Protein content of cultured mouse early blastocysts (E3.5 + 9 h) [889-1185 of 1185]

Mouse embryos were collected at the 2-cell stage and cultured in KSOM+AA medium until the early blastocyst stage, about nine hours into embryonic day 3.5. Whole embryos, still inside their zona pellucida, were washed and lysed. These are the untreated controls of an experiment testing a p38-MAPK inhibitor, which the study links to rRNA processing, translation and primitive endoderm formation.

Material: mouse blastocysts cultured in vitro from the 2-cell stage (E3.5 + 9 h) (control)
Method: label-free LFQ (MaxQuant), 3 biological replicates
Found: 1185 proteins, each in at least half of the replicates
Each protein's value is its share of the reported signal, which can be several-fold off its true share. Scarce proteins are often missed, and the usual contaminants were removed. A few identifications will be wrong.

F-box and WD-40 domain protein 13 (Fbxw13) [Q8BI57]: 56 ppm; Transcription factor A, mitochondrial (Tfam) [P40630]: 55 ppm; CTP synthase 1 (Ctps1) [P70698]: 54 ppm; Apolipoprotein E (Apoe) [P08226]: 54 ppm; DNA mismatch repair protein Msh6 (Msh6) [P54276]: 54 ppm; V-type proton ATPase subunit d 1 (Atp6v0d1) [P51863]: 54 ppm; Ras-related protein Rab-21 (Rab21) [P35282]: 53 ppm; ATP-dependent Clp protease proteolytic subunit, mitochondrial (Clpp) [O88696]: 53 ppm; Mitochondrial import inner membrane translocase subunit Tim9 (Timm9) [Q9WV98]: 53 ppm; Splicing factor 3B subunit 2 (Sf3b2) [Q3UJB0]: 52 ppm; Mitochondrial fission 1 protein (Fis1) [Q9CQ92]: 52 ppm; Creatine kinase U-type, mitochondrial (Ckmt1) [P30275]: 52 ppm; 5'-3' exonuclease PLD3 (Pld3) [O35405]: 52 ppm; Methyltransferase like 7A1 (Tmt1a) [Q8C6B0]: 51 ppm; Insulin-like growth factor 2 mRNA-binding protein 2 (Igf2bp2) [Q5SF07]: 51 ppm; N-acylglucosamine 2-epimerase (Renbp) [P82343]: 51 ppm; Membrane-associated progesterone receptor component 1 (Pgrmc1) [O55022]: 50 ppm; Small nuclear ribonucleoprotein G (Snrpg) [P62309]: 50 ppm; V-type proton ATPase subunit C 1 (Atp6v1c1) [Q9Z1G3]: 50 ppm.
DnaJ homolog subfamily A member 3, mitochondrial (Dnaja3) [Q99M87]: 50 ppm; Lupus La protein homolog (Ssb) [P32067]: 50 ppm; Prefoldin subunit 4 (Pfdn4) [Q3UWL8]: 50 ppm; Cysteine dioxygenase type 1 (Cdo1) [P60334]: 49 ppm; Src substrate cortactin (Cttn) [Q60598]: 49 ppm; Translation initiation factor eIF2B subunit epsilon (Eif2b5) [Q8CHW4]: 48 ppm; Glyoxalase domain-containing protein 4 (Glod4) [Q9CPV4]: 48 ppm; Splicing factor 1 (Sf1) [Q64213]: 48 ppm; Alpha-actinin-1 (Actn1) [Q7TPR4]: 48 ppm; Calcium uptake protein 2, mitochondrial (Micu2) [Q8CD10]: 48 ppm; Protein enabled homolog (Enah) [Q03173]: 48 ppm; Eukaryotic translation initiation factor 4 gamma 2 (Eif4g2) [Q62448]: 48 ppm; Eukaryotic translation initiation factor 5B (Eif5b) [Q05D44]: 47 ppm; AP-2 complex subunit mu (Ap2m1) [P84091]: 47 ppm; Astacin-like metalloendopeptidase (Astl) [Q6HA09]: 47 ppm; Peptidyl-prolyl cis-trans isomerase H (Ppih) [Q9D868]: 47 ppm; Transformer-2 protein homolog alpha (Tra2a) [Q6PFR5]: 47 ppm; Deoxyuridine 5'-triphosphate nucleotidohydrolase (Dut) [Q9CQ43]: 47 ppm; RNA transcription, translation and transport factor protein (RTRAF) [Q9CQE8]: 47 ppm.
Ribosome-binding protein 1 (Rrbp1) [Q99PL5]: 46 ppm; Kinesin-like protein KIF3B (Kif3b) [Q61771]: 46 ppm; Glutathione peroxidase 1 (Gpx1) [P11352]: 46 ppm; Splicing factor 3A subunit 3 (Sf3a3) [Q9D554]: 46 ppm; Mitotic checkpoint protein BUB3 (Bub3) [Q9WVA3]: 46 ppm; Unconventional myosin-Ib (Myo1b) [P46735]: 46 ppm; Poly(U)-binding-splicing factor PUF60 (Puf60) [Q3UEB3]: 46 ppm; Probable ATP-dependent RNA helicase DDX6 (Ddx6) [P54823]: 46 ppm; Endothelial differentiation-related factor 1 (Edf1) [Q9JMG1]: 45 ppm; Septin-2 (Septin2) [P42208]: 45 ppm; F-box/LRR-repeat protein 20 (Fbxl20) [Q9CZV8]: 45 ppm; ATP-dependent RNA helicase DDX1 (Ddx1) [Q91VR5]: 45 ppm; Cytochrome b-c1 complex subunit Rieske, mitochondrial (Uqcrfs1) [Q9CR68]: 45 ppm; Dephospho-CoA kinase domain-containing protein (Dcakd) [Q8BHC4]: 45 ppm; Prefoldin subunit 5 (Pfdn5) [Q9WU28]: 44 ppm; Histone-binding protein RBBP4 (Rbbp4) [Q60972]: 44 ppm; Gap junction alpha-1 protein (Gja1) [P23242]: 44 ppm; WD repeat-containing protein 26 (Wdr26) [Q8C6G8]: 44 ppm; Pituitary tumor-transforming gene 1 protein-interacting protein (Pttg1ip) [Q8R143]: 43 ppm.
Spliceosome associated factor 3, U4/U6 recycling protein (Sart3) [Q9JLI8]: 43 ppm; Long-chain-fatty-acid--CoA ligase 1 (Acsl1) [P41216]: 43 ppm; Lysosome-associated membrane glycoprotein 2 (Lamp2) [P17047]: 43 ppm; Glycerol kinase (Gk) [Q64516]: 43 ppm; Actin-related protein 2/3 complex subunit 5-like protein (Arpc5l) [Q9D898]: 42 ppm; Dynamin-like GTPase OPA1, mitochondrial (Opa1) [P58281]: 42 ppm; Transformer-2 protein homolog beta (Tra2b) [P62996]: 42 ppm; Ubiquitin carboxyl-terminal hydrolase 48 (Usp48) [Q3V0C5]: 42 ppm; Proteasome activator complex subunit 3 (Psme3) [P61290]: 42 ppm; V-type proton ATPase subunit E 1 (Atp6v1e1) [P50518]: 42 ppm; LIM and SH3 domain protein 1 (Lasp1) [Q61792]: 42 ppm; Spliceosome RNA helicase Ddx39b (Ddx39b) [Q9Z1N5]: 41 ppm; Tubulin-specific chaperone A (Tbca) [P48428]: 41 ppm; Methionine--tRNA ligase, cytoplasmic (Mars1) [Q68FL6]: 41 ppm; Vacuolar protein sorting-associated protein 29 (Vps29) [Q9QZ88]: 41 ppm; Tetratricopeptide repeat protein 9C (Ttc9c) [Q810A3]: 41 ppm; RNA-binding protein 14 (Rbm14) [Q8C2Q3]: 41 ppm; NADH dehydrogenase [ubiquinone] 1 alpha subcomplex subunit 13 (Ndufa13) [Q9ERS2]: 40 ppm; Small nuclear ribonucleoprotein Sm D1 (Snrpd1) [P62315]: 40 ppm.
DNA mismatch repair protein Msh2 (Msh2) [P43247]: 40 ppm; U2 small nuclear ribonucleoprotein B'' (Snrpb2) [Q9CQI7]: 40 ppm; Na(+)/H(+) exchange regulatory cofactor NHE-RF1 (Nherf1) [P70441]: 40 ppm; Aspartate aminotransferase, cytoplasmic (Got1) [P05201]: 39 ppm; Treacle protein (Tcof1) [O08784]: 39 ppm; Phenylalanine--tRNA ligase beta subunit (Farsb) [Q9WUA2]: 39 ppm; CD2-associated protein (Cd2ap) [Q9JLQ0]: 39 ppm; Protein PBDC1 (Pbdc1) [Q9D0B6]: 39 ppm; Nucleoprotein TPR (Tpr) [F6ZDS4]: 39 ppm; Uridine-cytidine kinase 2 (Uck2) [Q99PM9]: 39 ppm; WD repeat-containing protein 5 (Wdr5) [P61965]: 38 ppm; Sepiapterin reductase (Spr) [Q64105]: 38 ppm; Enoyl-CoA delta isomerase 1, mitochondrial (Eci1) [P42125]: 38 ppm; PRAME like 5 (Pramel5) [Q7TPY4]: 38 ppm; Glycerol-3-phosphate phosphatase (Pgp) [Q8CHP8]: 38 ppm; Ubiquitin-conjugating enzyme E2 R1 (Cdc34) [Q8CFI2]: 37 ppm; Ras-related protein Rap-1b (Rap1b/Rap1a) [Q99JI6]: 37 ppm; mRNA turnover protein 4 homolog (Mrto4) [Q9D0I8]: 37 ppm; Cytochrome b5 (Cyb5a) [P56395]: 37 ppm.
Profilin-2 (Pfn2) [Q9JJV2]: 37 ppm; 2-iminobutanoate/2-iminopropanoate deaminase (Rida) [P52760]: 37 ppm; Protein spinster homolog 1 (Spns1) [Q8R0G7]: 37 ppm; Cold shock domain-containing protein E1 (Csde1) [Q91W50]: 37 ppm; RNA-binding protein 3 (Rbm3) [O89086]: 36 ppm; F-box and WD-40 domain protein 22 (Fbxw22) [Q5XG67]: 36 ppm; AP-2 complex subunit alpha-2 (Ap2a2) [P17427]: 36 ppm; Serine/threonine-protein phosphatase PP1-gamma catalytic subunit (Ppp1cc) [P63087]: 36 ppm; Serine/threonine-protein phosphatase PGAM5, mitochondrial (Pgam5) [Q8BX10]: 36 ppm; Calcium/calmodulin-dependent protein kinase type II subunit gamma (Camk2g) [Q923T9]: 36 ppm; E3 SUMO-protein ligase RanBP2 (Ranbp2) [Q9ERU9]: 36 ppm; RNA-splicing ligase RtcB homolog (Rtcb) [Q99LF4]: 36 ppm; Glutathione reductase, mitochondrial (Gsr) [P47791]: 36 ppm; PHD finger-like domain-containing protein 5A (Phf5a) [P83870]: 36 ppm; Bcl-2-associated transcription factor 1 (Bclaf1) [Q8K019]: 36 ppm; DnaJ homolog subfamily B member 6 (Dnajb6) [O54946]: 35 ppm; Eukaryotic translation initiation factor 3 subunit J-A (Eif3j1/Eif3j2) [Q3UGC7]: 35 ppm; Coatomer subunit epsilon (Cope) [O89079]: 35 ppm; Vesicle-trafficking protein SEC22b (Sec22b) [O08547]: 35 ppm.
Acyl-coenzyme A thioesterase 8 (Acot8) [P58137]: 35 ppm; Translin (Tsn) [Q62348]: 35 ppm; Delta-aminolevulinic acid dehydratase (Alad) [P10518]: 35 ppm; Fructose-1,6-bisphosphatase 1 (Fbp1) [Q9QXD6]: 34 ppm; Tropomyosin alpha-4 chain (Tpm4) [Q6IRU2]: 34 ppm; DnaJ homolog subfamily C member 8 (Dnajc8) [Q6NZB0]: 34 ppm; 3-ketoacyl-CoA thiolase, mitochondrial (Acaa2) [Q8BWT1]: 34 ppm; U6 snRNA-associated Sm-like protein LSm4 (Lsm4) [Q9QXA5]: 34 ppm; Serpin B6 (Serpinb6) [Q60854]: 33 ppm; Phosphatidylinositol-3-phosphatase SAC1 (Sacm1l) [Q9EP69]: 33 ppm; DNA-directed RNA polymerases I and III subunit RPAC1 (Polr1c) [P52432]: 33 ppm; Thiopurine S-methyltransferase (Tpmt) [O55060]: 33 ppm; Xaa-Pro aminopeptidase 1 (Xpnpep1) [Q6P1B1]: 33 ppm; Apoptosis inhibitor 5 (Api5) [O35841]: 33 ppm; Ras-related GTP-binding protein C (Rragc/Rragd) [Q99K70]: 33 ppm; Translation initiation factor eIF2B subunit gamma (Eif2b3) [B1AUN2]: 32 ppm; Thymidylate kinase (Dtymk) [P97930]: 32 ppm; Proline-, glutamic acid- and leucine-rich protein 1 (Pelp1) [Q9DBD5]: 32 ppm; F-actin-capping protein subunit alpha-2 (Capza2) [P47754]: 32 ppm.
Cyclin-dependent kinase 5 (Cdk5) [P49615]: 32 ppm; N-alpha-acetyltransferase 15, NatA auxiliary subunit (Naa15) [Q80UM3]: 32 ppm; RNA cytosine C(5)-methyltransferase NSUN2 (Nsun2) [Q1HFZ0]: 32 ppm; Amidophosphoribosyltransferase (Ppat) [Q8CIH9]: 32 ppm; Centrosome-associated protein ALMS1 (Alms1) [Q8K4E0]: 31 ppm; Methionine adenosyltransferase 2 subunit beta (Mat2b) [Q99LB6]: 31 ppm; Protein DDI1 homolog 2 (Ddi2) [A2ADY9]: 31 ppm; DNA-directed RNA polymerases I, II, and III subunit RPABC1 (Polr2e) [Q80UW8]: 31 ppm; Regulator of chromosome condensation (Rcc1) [Q8VE37]: 31 ppm; RNA-binding protein with multiple splicing (Rbpms) [Q9WVB0]: 31 ppm; YTH domain-containing family protein 2 (Ythdf2) [Q91YT7]: 31 ppm; Sterol carrier protein 2 (Scp2) [P32020]: 31 ppm; Apoptosis-inducing factor 1, mitochondrial (Aifm1) [Q9Z0X1]: 30 ppm; U6 snRNA-associated Sm-like protein LSm1 (Lsm1) [Q8VC85]: 30 ppm; Lysosomal alpha-glucosidase (Gaa) [P70699]: 30 ppm; Osteoclast-stimulating factor 1 (Ostf1) [Q62422]: 30 ppm; Catenin delta-1 (Ctnnd1) [P30999]: 30 ppm; Mitochondrial import receptor subunit TOM40 homolog (Tomm40) [Q9QYA2]: 30 ppm; Plakophilin-1 (PKP1) [Q13835]: 30 ppm.
Peptidyl-tRNA hydrolase 2, mitochondrial (Ptrh2) [Q8R2Y8]: 30 ppm; Protein LSM12 (Lsm12) [Q9D0R8]: 30 ppm; Ubiquitin domain-containing protein UBFD1 (Ubfd1) [Q78JW9]: 30 ppm; Dolichyl-diphosphooligosaccharide--protein glycosyltransferase subunit STT3A (Stt3a) [P46978]: 30 ppm; Pre-mRNA-processing-splicing factor 8 (Prpf8) [Q99PV0]: 30 ppm; Transmembrane protein with metallophosphoesterase domain (Tmppe) [D3Z286]: 30 ppm; Tetratricopeptide repeat protein 1 (Ttc1) [Q91Z38]: 30 ppm; Glutamate-rich WD repeat-containing protein 1 (Grwd1) [Q810D6]: 30 ppm; Zinc transporter ZIP4 (Slc39a4) [Q78IQ7]: 30 ppm; Sorting nexin-12 (Snx12) [O70493]: 30 ppm; 6-phosphogluconolactonase (Pgls) [Q9CQ60]: 29 ppm; Striatin (Strn) [O55106]: 29 ppm; Tripeptidyl-peptidase 2 (Tpp2) [Q64514]: 29 ppm; Disabled homolog 2 (Dab2) [P98078]: 29 ppm; Interleukin enhancer-binding factor 2 (Ilf2) [Q9CXY6]: 29 ppm; Acyl-CoA-binding protein (Dbi) [P31786]: 29 ppm; Vacuolar ATPase assembly protein VMA22 (Vma22) [Q8VE99]: 28 ppm; Isoleucine--tRNA ligase, cytoplasmic (Iars1) [Q8BU30]: 28 ppm; Dynein light chain 1, cytoplasmic (Dynll1) [P63168]: 28 ppm.
Importin-4 (Ipo4) [Q8VI75]: 28 ppm; Cullin-2 (Cul2) [Q9D4H8]: 28 ppm; Galectin-1 (Lgals1) [P16045]: 27 ppm; NAD kinase 2, mitochondrial (Nadk2) [Q8C5H8]: 27 ppm; BolA-like protein 2 (Bola2) [Q8BGS2]: 27 ppm; E2 ubiquitin-conjugating enzyme (Ube2q2l) [Q8BW45]: 27 ppm; NADH dehydrogenase [ubiquinone] 1 beta subcomplex subunit 10 (Ndufb10) [Q9DCS9]: 27 ppm; Partner of Y14 and mago (Pym1) [Q8CHP5]: 27 ppm; Napsin-A (Napsa) [O09043]: 27 ppm; Cullin-5 (Cul5) [Q9D5V5]: 26 ppm; Calcium uptake protein 1, mitochondrial (Micu1) [Q8VCX5]: 26 ppm; Phosphomannomutase 2 (Pmm2) [Q9Z2M7]: 26 ppm; Sec1 family domain-containing protein 1 (Scfd1) [Q8BRF7]: 26 ppm; Ubiquitin-associated protein 2 (Ubap2) [Q91VX2]: 25 ppm; Pre-mRNA-splicing factor SPF27 (Bcas2) [Q9D287]: 25 ppm; Protein PRRC2C (Prrc2c) [Q3TLH4]: 25 ppm; ATP-binding cassette sub-family F member 2 (Abcf2) [Q99LE6]: 25 ppm; Eukaryotic translation initiation factor 4E type 3 (Eif4e3) [Q9DBB5]: 25 ppm; UDP-N-acetylhexosamine pyrophosphorylase-like protein 1 (Uap1l1) [Q3TW96]: 25 ppm.
Coiled-coil domain-containing protein 6 (Ccdc6) [D3YZP9]: 25 ppm; A0A0N4SWI3: 25 ppm; Putative RNA-binding protein Luc7-like 1 (Luc7l) [Q9CYI4]: 24 ppm; RNA-binding protein EWS (Ewsr1) [Q61545]: 24 ppm; Ragulator complex protein LAMTOR1 (Lamtor1) [Q9CQ22]: 24 ppm; Transmembrane emp24 domain-containing protein 9 (Tmed9) [Q99KF1]: 24 ppm; Cytochrome b-c1 complex subunit 7 (Uqcrb) [Q9D855]: 24 ppm; Lactoylglutathione lyase (Glo1) [Q9CPU0]: 24 ppm; AHNAK nucleoprotein (Ahnak) [E9Q616]: 24 ppm; Signal recognition particle receptor subunit alpha (Srpra) [Q9DBG7]: 24 ppm; Small ribosomal subunit protein uS14 (Rps29) [P62274]: 24 ppm; Dolichyl-diphosphooligosaccharide--protein glycosyltransferase subunit DAD1 (Dad1) [P61804]: 24 ppm; Protein FAM50A (Fam50a) [Q9WV03]: 24 ppm; MKI67 FHA domain-interacting nucleolar phosphoprotein (Nifk) [Q91VE6]: 24 ppm; Ski oncogene (Ski) [Q60698]: 24 ppm; Amino acid transporter heavy chain SLC3A2 (Slc3a2) [P10852]: 23 ppm; Armadillo repeat-containing protein 10 (Armc10) [Q9D0L7]: 23 ppm; Cell growth-regulating nucleolar protein (Lyar) [Q08288]: 23 ppm; Heat shock protein 75 kDa, mitochondrial (Trap1) [Q9CQN1]: 23 ppm.
Eukaryotic initiation factor 4A-II (Eif4a2) [P10630]: 23 ppm; Phosphoribosyl pyrophosphate synthase-associated protein 1 (Prpsap1) [Q9D0M1]: 23 ppm; Ras-related protein Rab-10 (Rab10) [P61027]: 23 ppm; Glutathione synthetase (Gss) [P51855]: 23 ppm; Polycomb protein Suz12 (Suz12) [Q80U70]: 23 ppm; Lysosomal phospholipase A and acyltransferase (Pla2g15) [Q8VEB4]: 23 ppm; PRAME like 6 (Pramel6) [Q810Y9]: 22 ppm; RNA-binding protein 39 (Rbm39) [Q8VH51]: 22 ppm; Sodium/potassium-transporting ATPase subunit beta-3 (Atp1b3) [P97370]: 22 ppm; Cingulin (Cgn) [P59242]: 22 ppm; U6 snRNA-associated Sm-like protein LSm7 (Lsm7) [Q9CQQ8]: 21 ppm; Protein phosphatase 1G (Ppm1g) [Q61074]: 21 ppm; Septin-11 (Septin11) [Q8C1B7]: 21 ppm; Claudin-4 (Cldn4) [O35054]: 21 ppm; PWWP domain containing 4A (Pwwp4a) [Q52KH6]: 21 ppm; S-methyl-5'-thioadenosine phosphorylase (Mtap) [Q9CQ65]: 20 ppm; RNA-binding protein 47 (Rbm47) [Q91WT8]: 20 ppm; NADH dehydrogenase [ubiquinone] flavoprotein 1, mitochondrial (Ndufv1) [Q91YT0]: 20 ppm; Receptor expression-enhancing protein 5 (Reep5) [Q60870]: 20 ppm.
Cullin-3 (Cul3) [Q9JLV5]: 20 ppm; Serine/threonine-protein phosphatase 6 catalytic subunit (Ppp6c) [Q9CQR6]: 20 ppm; Core histone macro-H2A.1 (Macroh2a1) [Q9QZQ8]: 20 ppm; Cysteine--tRNA ligase, cytoplasmic (Cars1) [Q9ER72]: 20 ppm; [Pyruvate dehydrogenase [acetyl-transferring]]-phosphatase 2, mitochondrial (Pdp2) [Q504M2]: 19 ppm; Ubiquilin-2 (Ubqln2) [Q9QZM0]: 19 ppm; Translation initiation factor eIF2B subunit alpha (Eif2b1) [Q99LC8]: 19 ppm; Pescadillo homolog (Pes1) [Q9EQ61]: 19 ppm; Cytosol aminopeptidase (Lap3) [Q9CPY7]: 19 ppm; Vesicle-associated membrane protein 8 (Vamp8) [O70404]: 19 ppm; Endoplasmic reticulum resident protein 29 (Erp29) [P57759]: 18 ppm; Autophagy-related protein 16-1 (Atg16l1) [Q8C0J2]: 18 ppm; Persulfide dioxygenase ETHE1, mitochondrial (Ethe1) [Q9DCM0]: 18 ppm; NACHT, LRR and PYD domains-containing protein 4A (Nlrp4a) [Q8BU40]: 18 ppm; Adrenodoxin, mitochondrial (Fdx1) [P46656]: 18 ppm; Alpha-centractin (Actr1a) [P61164]: 18 ppm; DNA ligase 1 (Lig1) [P37913]: 17 ppm; Microtubule-actin cross-linking factor 1, isoforms 1/2/3/4 (Macf1) [Q9QXZ0]: 17 ppm; Polymerase delta-interacting protein 3 (Poldip3) [Q8BG81]: 17 ppm.
Translation initiation factor eIF2B subunit delta (Eif2b4) [Q61749]: 17 ppm; Splicing factor 45 (Rbm17) [Q8JZX4]: 17 ppm; DnaJ homolog subfamily C member 11 (Dnajc11) [Q5U458]: 16 ppm; Serrate RNA effector molecule homolog (Srrt) [Q99MR6]: 16 ppm; Serine/threonine-protein phosphatase 5 (Ppp5c) [Q60676]: 16 ppm; MICOS complex subunit Mic10 (Micos10) [Q7TNS2]: 16 ppm; Anamorsin (Ciapin1) [Q8WTY4]: 16 ppm; B-cell receptor-associated protein 31 (Bcap31) [Q61335]: 16 ppm; NADH dehydrogenase [ubiquinone] 1 alpha subcomplex subunit 6 (Ndufa6) [Q9CQZ5]: 15 ppm; Translocon-associated protein subunit alpha (Ssr1) [Q9CY50]: 15 ppm; Thyroid hormone receptor-associated protein 3 (Thrap3) [Q569Z6]: 15 ppm; Peroxisomal membrane protein 11B (Pex11b) [Q9Z210]: 15 ppm; Uridine 5'-monophosphate synthase (Umps) [P13439]: 15 ppm; AP-1 complex subunit gamma-1 (Ap1g1) [P22892]: 15 ppm; Insulin-like growth factor 2 mRNA-binding protein 3 (Igf2bp3) [Q9CPN8]: 15 ppm; Serine/threonine-protein phosphatase 2A 55 kDa regulatory subunit B alpha isoform (Ppp2r2a) [Q6P1F6]: 14 ppm; Protein FAM3C (Fam3c) [Q91VU0]: 14 ppm; BRO1 domain-containing protein BROX (Brox) [Q8K2Q7]: 14 ppm; Lysosomal protective protein (Ctsa) [P16675]: 14 ppm.
Serine/threonine-protein kinase 24 (Stk24/Stk26/Stk25) [Q99KH8]: 14 ppm; dCTP pyrophosphatase 1 (Dctpp1) [Q9QY93]: 14 ppm; Tissue-type plasminogen activator (Plat) [P11214]: 14 ppm; HEAT repeat-containing protein 3 (Heatr3) [Q8BQM4]: 13 ppm; Splicing factor U2AF 26 kDa subunit (U2af1l4/U2af1) [Q8BGJ9]: 13 ppm; Far upstream element (FUSE) binding protein 3 (Fubp3) [Q3TIX6]: 13 ppm; MMS19 nucleotide excision repair protein homolog (Mms19) [Q9D071]: 13 ppm; Short-chain specific acyl-CoA dehydrogenase, mitochondrial (Acads) [Q07417]: 13 ppm; Eukaryotic translation elongation factor 1 epsilon-1 (Eef1e1) [Q9D1M4]: 13 ppm; mRNA cap guanine-N(7) methyltransferase (Rnmt) [Q9D0L8]: 13 ppm; DnaJ homolog subfamily C member 21 (Dnajc21) [E9Q8D0]: 13 ppm; U3 small nucleolar RNA-interacting protein 2 (Rrp9) [Q91WM3]: 12 ppm; Calbindin (Calb1/Calb2) [P12658]: 12 ppm; EH domain-containing protein 4 (Ehd4) [Q9EQP2]: 12 ppm; Solute carrier family 2, facilitated glucose transporter member 3 (Slc2a3) [P32037]: 11 ppm; Transmembrane 9 superfamily member 3 (Tm9sf3) [Q9ET30]: 11 ppm; Septin-7 (Septin7) [O55131]: 11 ppm; Metastasis-associated protein MTA3 (Mta3/Mta1) [Q924K8]: 11 ppm; Zinc phosphodiesterase ELAC protein 2 (Elac2) [Q80Y81]: 11 ppm.
Zinc finger protein ZPR1 (Zpr1) [Q62384]: 10 ppm; Cytoplasmic aconitate hydratase (Aco1) [P28271]: 10 ppm; ATPase family AAA domain-containing protein 3A (Atad3a) [Q925I1]: 10 ppm; Heterogeneous nuclear ribonucleoprotein A3 (Hnrnpa3) [Q8BG05]: 10 ppm; Stathmin-2 (Stmn2) [P55821]: 9.6 ppm; Tight junction protein 2 (Tjp2) [Q9Z0U1]: 9.4 ppm; Nuclear pore complex protein Nup155 (Nup155) [Q99P88]: 8.1 ppm; Ubiquitin carboxyl-terminal hydrolase 10 (Usp10) [P52479]: 7.6 ppm; Mitochondrial import inner membrane translocase subunit TIM16 (Pam16) [Q9CQV1]: 7.5 ppm; ADP-ribosylation factor-binding protein GGA2 (Gga2) [Q6P5E6]: 7.5 ppm; Propionyl-CoA carboxylase beta chain, mitochondrial (Pccb) [Q99MN9]: 7.4 ppm; Alkyldihydroxyacetonephosphate synthase, peroxisomal (Agps) [Q8C0I1]: 3.7 ppm.